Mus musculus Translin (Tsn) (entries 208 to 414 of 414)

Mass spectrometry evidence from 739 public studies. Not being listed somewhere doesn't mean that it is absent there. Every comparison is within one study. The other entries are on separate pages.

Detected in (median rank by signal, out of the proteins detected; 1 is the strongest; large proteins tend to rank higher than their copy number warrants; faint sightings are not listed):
* bone marrow monocytes | no. 1400 of 4100 (1 study)
* lymph node T cells | no. 1800 of 7000 (1 study)
* osteoclasts | no. 1300 of 3400 (1 study)
* B16 cells | no. 1600 of 5600 (1 study)
* late 1-cell embryo | no. 1600 of 5200 (2 studies, 1200 to 1900)
* glomerular endothelial cells | no. 1400 of 4000 (1 study)
* cancer-associated fibroblasts | no. 1600 of 5500 (1 study)
* thoracic aorta | no. 2000 of 7900 (1 study)
* embryo | no. 1600 of 5400 (2 studies, 1100 to 2200)
* late 2-cell embryo | no. 1600 of 5200 (2 studies, 1300 to 1900)
* alveolar type 2 cells | no. 1300 of 3700 (1 study)
* intestine | no. 1700 of 6000 (4 studies, 890 to 2400)
* lung fibroblasts | no. 1900 of 7100 (1 study)
* medial forebrain bundle | no. 860 of 1500 (1 study)
* nucleus accumbens | no. 900 of 1600 (3 studies, 690 to 1000)
* cortical GFP-negative cells | no. 1400 of 3900 (2 studies, 970 to 1900)
* GT1-7 cells | no. 1400 of 3700 (1 study)
* kidney | no. 1600 of 5200 (24 studies, middle half 1300 to 1900)
* morula | no. 1300 of 3300 (3 studies, 690 to 1900)
* lymph node fibroblastic reticular cells | no. 1200 of 2800 (1 study)
* granulosa cells | no. 1300 of 3200 (1 study)
* MEF cells | no. 1600 of 5100 (1 study)
* bone marrow-derived dendritic cells | no. 1200 of 2900 (2 studies, 870 to 1600)
* spinal cord | no. 1300 of 3400 (4 studies, 660 to 1400)
* EpH4 cells | no. 980 of 1800 (1 study)
* cochlea | no. 830 of 1300 (1 study)
* liver | no. 1700 of 5100 (77 studies, middle half 1500 to 2100)
* muscle | no. 1400 of 3500 (1 study)
* hippocampal neurons | no. 2000 of 7300 (2 studies, 1000 to 2900)
* IMG microglial cells | no. 2000 of 7700 (2 studies, 1500 to 2600)
* muscle satellite cells | no. 1200 of 2700 (1 study)
* B16-F10 cells | no. 2000 of 7400 (1 study)
* induced regulatory T cells | no. 1500 of 3800 (1 study)
* cerebrospinal fluid | no. 1200 of 2800 (1 study)
* visceral adipose tissue | no. 1900 of 6300 (2 studies, 1300 to 2400)
* gonadal white adipocytes | no. 2100 of 7600 (1 study)
* rectus femoris muscle | no. 1300 of 2700 (1 study)
* N9 microglia | no. 1900 of 6300 (1 study)
* olfactory bulb | no. 1500 of 3600 (3 studies, 890 to 2400)
* bone marrow-derived macrophages (Mus musculus with Mycobacterium avium) | no. 1100 of 2100 (1 study)
* primary myoblasts | no. 1800 of 5000 (2 studies, 1300 to 2200)
* bone marrow neutrophils | no. 1600 of 4000 (3 studies, 980 to 2400)
* prefrontal cortex | no. 1900 of 5600 (4 studies, 1100 to 2200)
* cortical astrocytes | no. 1600 of 3900 (2 studies, 720 to 2400)
* jejunum | no. 1900 of 5400 (3 studies, 470 to 2000)
* MH22a cells | no. 2000 of 6300 (1 study)
* triceps brachii muscle | no. 1100 of 2000 (1 study)
* kidney medullary cells | no. 1700 of 4200 (1 study)
* quadriceps muscle | no. 1700 of 4200 (2 studies, 1200 to 2200)
* NSC-34 cells | no. 2100 of 6300 (1 study)
* gastrocnemius muscle | no. 1500 of 3400 (5 studies, 1200 to 2000)
* tibialis anterior muscle | no. 1200 of 2000 (3 studies)
* heart | no. 1700 of 4400 (23 studies, middle half 1500 to 2100)
* ML-1 cells | no. 2200 of 7000 (1 study)
* caudate putamen | no. 1000 of 1500 (1 study)
* Th2 cells | no. 2300 of 7200 (2 studies, 940 to 3600)
* lung neutrophils | no. 1700 of 4000 (2 studies, 1600 to 1700)
* liver endothelial cells | no. 1700 of 4100 (1 study)
* LSK hematopoietic stem and progenitor cells | no. 1100 of 1500 (1 study)
* frontal cortex | no. 2000 of 5400 (2 studies, 1100 to 2900)
* blood myeloid cells | no. 2100 of 6000 (1 study)
* ventral tegmental area | no. 1600 of 3200 (1 study)
* medial prefrontal cortex | no. 1300 of 2400 (1 study)
* kidney (Mus musculus with Mouse kidney parvovirus) | no. 1300 of 2100 (1 study)
* saliva | no. 1400 of 2700 (1 study)
* Y1 cells | no. 1600 of 3400 (1 study)
* Th17 cells | no. 1900 of 4600 (2 studies, 1000 to 2700)
* submandibular gland | no. 1700 of 3900 (1 study)
* cecum | no. 1800 of 4200 (1 study)
* sublingual gland | no. 1700 of 3900 (1 study)
* diaphragm | no. 2200 of 6100 (1 study)
* sperm | no. 1700 of 3800 (2 studies, 1600 to 1900)
* aortic root | no. 1400 of 2400 (1 study)
* colon epithelial cells | no. 2000 of 4700 (5 studies, 1200 to 4200)
* brown adipose tissue | no. 2000 of 4600 (9 studies, middle half 1600 to 2700)
* cortical thymic epithelial cells | no. 1600 of 2900 (1 study)
* skeletal muscle | no. 1800 of 3700 (11 studies, middle half 1300 to 2000)
* MPC3 cells | no. 1500 of 2500 (1 study)
* cardiac endothelial cells | no. 1400 of 2100 (1 study)
* embryo head | no. 2600 of 7400 (1 study)
* Pfa1 embryonic fibroblasts | no. 1300 of 1900 (1 study)
* cardiomyocytes | no. 2300 of 5800 (2 studies, 1600 to 3100)
* bone marrow-derived dendritic cells (Mus musculus with Murine coronavirus) | no. 1600 of 2600 (1 study)
* kidney tubules | no. 2400 of 6100 (2 studies, 2000 to 2900)
* hepatocytes | no. 2300 of 5400 (4 studies, 680 to 3900)
* pluripotent stem cells | no. 2700 of 7000 (1 study)
* macrophages | no. 2400 of 5500 (2 studies, 1200 to 3500)
* heart left ventricle | no. 2100 of 4200 (5 studies, 1100 to 2800)
* heart infarct border zone | no. 1800 of 2900 (1 study)
* primary hepatocytes | no. 2400 of 4900 (2 studies, 1600 to 3100)
* right atrium | no. 2500 of 5500 (2 studies, 2100 to 2900)
* intestinal epithelial cells | no. 2900 of 7300 (1 study)
* left ventricle | no. 2500 of 4900 (3 studies, 2300 to 3400)
* kidney glomerulus | no. 3400 of 8800 (1 study)
* Paneth cells | no. 2500 of 4600 (1 study)
* colon epithelium (Mus musculus with Citrobacter rodentium) | no. 3100 of 6300 (1 study)
* small intestine epithelium | no. 2600 of 4200 (2 studies, 2400 to 2700)
* Paneth cells (Mus musculus with Salmonella enterica) | no. 2700 of 4600 (1 study)
* left atrium | no. 2900 of 5300 (2 studies, 2600 to 3200)
* liver-recruited macrophages | no. 2800 of 4600 (1 study)
* right ventricle | no. 2900 of 4900 (3 studies, 2700 to 3000)
* fetal liver HSPCs | no. 2600 of 3800 (1 study)
* CGR8 cells | no. 3300 of 6000 (1 study)
* lineage-negative bone marrow cells | no. 2700 of 4000 (1 study)

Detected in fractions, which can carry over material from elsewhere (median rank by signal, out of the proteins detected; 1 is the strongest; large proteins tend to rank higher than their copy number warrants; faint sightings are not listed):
* cortical cultures, culture medium (Mus musculus with Human alphaherpesvirus 1) | no. 110 of 2600 (1 study)
* cortical cultures, culture medium | no. 130 of 2500 (1 study)
* stem cells, chromatin | no. 360 of 4300 (1 study)
* cerebral cortex, cytosol | no. 560 of 8200 (1 study)
* hippocampus, cytosol | no. 540 of 7800 (1 study)
* SCLC cells, extracellular vesicles | no. 300 of 2300 (1 study)
* brain microvessels, microvascular fragments | no. 640 of 9100 (1 study)
* C2C12 cells, cytoplasm | no. 630 of 6900 (1 study)
* cortical neuron neurites, neurites | no. 520 of 4500 (1 study)
* bone marrow neutrophils, neutrophil extracellular traps (Mus musculus with SFTS virus) | no. 520 of 4200 (1 study)
* Neuro-2a cells, soluble fraction | no. 300 of 1300 (1 study)
* cortical neurons, membranes | no. 380 of 1900 (1 study)
* pancreatic cancer cells, culture medium | no. 460 of 2800 (1 study)
* embryonic stem cells, nucleus | no. 580 of 4200 (1 study)
* MC38 cells, culture medium | no. 380 of 1800 (1 study)
* 8661 pancreatic cancer cells, culture medium | no. 480 of 2600 (1 study)
* gonadal white adipocytes, culture medium | no. 780 of 6900 (1 study)
* bone marrow, cytoplasm | no. 810 of 7300 (1 study)
* 9091 pancreatic cancer cells, culture medium | no. 510 of 2700 (1 study)
* cortical neuron soma, soma | no. 790 of 5800 (1 study)
* mesothelial cells, cytosol | no. 680 of 4200 (1 study)
* embryonic fibroblasts, cytoplasm | no. 470 of 2000 (1 study)
* astrocytes, culture medium | no. 710 of 3400 (1 study)
* neocortex, 80S ribosomes | no. 580 of 2200 (1 study)
* embryonic stem cells, cytosol | no. 700 of 3300 (1 study)
* bone marrow neutrophils, neutrophil extracellular traps | no. 860 of 4600 (1 study)
* striatum, synaptosomes | no. 1100 of 7800 (1 study)
* MH-S cells, extracellular vesicles | no. 860 of 4300 (1 study)
* small intestinal epithelial cells, cytosol | no. 960 of 4900 (1 study)
* E0771 LM2 cells, plasma membrane | no. 820 of 3300 (1 study)
* hepatic stellate cells, cytosol | no. 810 of 3100 (1 study)
* cerebral cortex, synaptosomes | no. 1400 of 8100 (1 study)
* hippocampus, synaptosomes | no. 1200 of 5300 (2 studies, 650 to 1700)
* frontal cortex, synaptosomes | no. 900 of 3100 (1 study)
* T-cell blasts, exosomes | no. 970 of 3500 (1 study)
* cerebral cortex, synaptoneurosomes | no. 1600 of 8600 (1 study)
* inferior colliculus, synaptosome-enriched P2 fraction | no. 1200 of 4700 (1 study)
* gastrocnemius muscle, soluble fraction | no. 1200 of 4300 (1 study)
* heart left ventricle, soluble fraction | no. 1400 of 5500 (1 study)
* liver, cytoplasm | no. 1600 of 6600 (1 study)
* bone marrow, membranes | no. 1900 of 8900 (1 study)
* lung, nuclear extract | no. 1900 of 7400 (1 study)

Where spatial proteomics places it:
* cytosol | E14TG2a cells
* cytoplasm | liver

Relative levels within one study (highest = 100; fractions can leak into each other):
* right atrium 100, left atrium 63, right ventricle 38, left ventricle 25
* mesangial cells 100, podocytes 79, glomerular endothelial cells 50
* spleen 100, cerebellum 62, telencephalon 45, lung 40, down to heart 18
* spleen 100, thymus 56, lung 5, kidney 2
* bone marrow 100, brain 98, small intestine 93, spleen 92, down to heart 31
* fractions of neural stem cells: cytosol 100, whole 51, nucleus 8
* fractions of 4T1 cells: 2800 g pellet 100, large extracellular vesicles 87, motile vesicles 71, blebbisomes 65, down to small extracellular vesicles 21

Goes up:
* trametinib plus nintedanib (3 days) vs untreated, in secreted proteins in concentrated culture supernatant of mouse 9091 pancreatic cancer cells: 1.6-fold (n=3)
* 8 weeks high-fat diet vs 8 weeks regular chow, in epididymal visceral white adipose tissue of mice: 3-fold (n=5)
* heterozygous Chchd10 mutant knock-in vs wild type, in heart tissue of mice: 1.5-fold (n=4)
* Rbm20-R636Q homozygous (DCM) vs wild type, both given PBS, in hearts of mice: 1.6-fold (n=4)
* type 2 diabetes (DMSO vehicle) vs healthy control, in hippocampus of adult mice: 1.5-fold (n=4)
* unilateral ureteral obstruction vs sham operation, in kidney of adult mice: 3.1-fold (n=5)
* hepatocyte Tsc1 knockout with RagA GTP vs wild type, in livers of adult female mice after 24 h fasting: 1.4-fold (n=4)
* 4F mini-oocytes (day 21) vs in vivo fully grown oocytes, in oocyte-like cells (mini-oocytes) induced in culture from mouse embryonic stem cells vs fully grown oocytes collected from ovaries of mice: 2.3-fold (n=3)
* postnatal day 10 vs day 5, in oocytes isolated from mouse ovaries: 1.7-fold (n=6)
* BSO for 14 h vs untreated, in Txnrd1 knockout cells, in mouse Pfa1 cells: 2.5-fold (n=5)
* Pkp2 conditional knockout vs control, in right ventricle of mice: 1.3-fold (n=5)

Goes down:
* anti-CD40 + IL-4 (40 h) vs naive, in B cells purified from lymph nodes of adult C57BL/6 mice: 1.7-fold (n=3)
* anti-IgM + anti-CD40 + IL-4 (40 h) vs naive, in B cells purified from lymph nodes of adult C57BL/6 mice: 1.6-fold (n=3)
* anti-IgM + IL-4 (40 h) vs naive, in B cells purified from lymph nodes of adult C57BL/6 mice: 1.8-fold (n=3)
* 4 weeks vs 1 week of age, in brain of C57BL/6J mice: 2.1-fold (n=9)
* diet-induced obesity (high-fat diet) vs normal chow control, in brown adipose tissue of adult male C57BL/6J mice: 1.5-fold (n=6)
* CD3/CD28 stimulation for 48 h vs not stimulated, Foxk1 knockout, in CD8+ T cells from wild-type mice: 1.5-fold (n=4)
* wild-type C. rodentium-attached cells (6 dpi) vs uninfected, in EpCAM+ colonic epithelial cells sorted from distal colon of C57BL/6 mice: 1.4-fold (n=3)
* CRM12 C. rodentium-attached cells (6 dpi) vs uninfected, in EpCAM+ colonic epithelial cells sorted from distal colon of C57BL/6 mice: 1.5-fold (n=3)
* CYLD-deficient vs wild-type, day 3 of reprogramming, in mouse embryonic fibroblasts and early iPSC colonies during reprogramming with Yamanaka factors: 2-fold (n=3)
* CYLD-deficient vs wild-type, day 4 of reprogramming, in mouse embryonic fibroblasts and early iPSC colonies during reprogramming with Yamanaka factors: 2.6-fold (n=3)
* IgE and IL-33 vs untreated, in cultured primary mouse mast cells: 1.5-fold (n=4)
* IL-4 and IL-33 vs untreated, in cultured primary mouse mast cells: 1.7-fold (n=4)
* postnatal day 5 vs day 2, in oocytes isolated from mouse ovaries: 1.9-fold (n=6)
* postnatal day 15 vs day 10, in oocytes isolated from mouse ovaries: 1.8-fold (n=6)
* postnatal day 21 vs day 15, in oocytes isolated from mouse ovaries: 1.9-fold (n=6)
* activated (CD11a-positive) vs control (CD11a-negative) CD4+ T cells, in P2rx7 knockout mice, in flow-sorted splenic CD4+ T cells from Plasmodium chabaudi-infected mice at day 6 of infection: 1.7-fold (n=3)
* NHWD870 (4 mg/kg, 3 weeks) vs untreated, in testis of six-week-old male C57 mice: 1.4-fold (n=3)

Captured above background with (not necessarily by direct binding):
* anti-GR pull-down vs IgG pull-down, in wild-type cells, in anti-GR ChIP pull-downs from mouse embryonic fibroblasts: quantified only in wild-type GR (n=3)

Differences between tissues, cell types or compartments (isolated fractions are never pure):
* MoVes vs small EVs, in extracellular vesicles from mouse 4T1 breast cancer cells: 3.5-fold higher (n=3)
* brain capillary fraction vs whole brain lysate, in Mus musculus: 6.7-fold lower (n=4)
* GFP-positive interneurons vs GFP-negative cells, both from sham mice, in Mus musculus: 2.5-fold higher (n=6)
* dentate gyrus granule cells vs CA pyramidal cells, in Mus musculus: 2.1-fold higher (n=2)
* nuclear extract vs cytosolic fraction, in fractions of E14 mouse embryonic stem cells: 7.8-fold lower (n=2)
* kidney vs brain, in Mus musculus: 1.6-fold lower (n=2)
* kidney vs liver, ZT4, in Mus musculus nuclear extract: 1.8-fold higher (n=3)
* left atrium vs left ventricle, in heart tissue of mice: 2.6-fold higher (n=3)
* liver vs brain, in Mus musculus: 1.4-fold lower (n=2)
* lung vs liver, ZT7, in Mus musculus nuclear extract: 2.5-fold higher (n=3)
* mesangial cells vs endothelial cells, in Mus musculus: 1.8-fold higher (n=5)
* nucleus vs whole cell input, in mouse neural stem cells: 6.2-fold lower (n=4)
* nucleus vs cytosol, in mouse neural stem cells: 13-fold lower (n=4)
* sorted mast cells vs total peritoneal exudate cells, in Mus musculus: 2.1-fold higher (n=6)
* podocytes vs endothelial cells, in Mus musculus: 1.6-fold higher (n=5)
* right atrium vs right ventricle, in heart tissue of mice: 2.6-fold higher (n=3)
* epithelial cell-enriched fraction vs whole jejunum tissue, in Mus musculus: 1.8-fold lower (n=9)
* TIS vs parental cell lysate, in Mus musculus T-cell blasts: 3.9-fold lower (n=3)
* exosomes vs parental cell lysate, in Mus musculus T-cell blasts: 10-fold lower (n=3)
* TIS vs parental cell lysate, in Mus musculus T-cell blasts: 12-fold lower (n=3)
* telencephalon vs cerebellum, in Mus musculus: 1.4-fold lower (n=4)
* thymus vs spleen, in Mus musculus: 2-fold lower (n=3)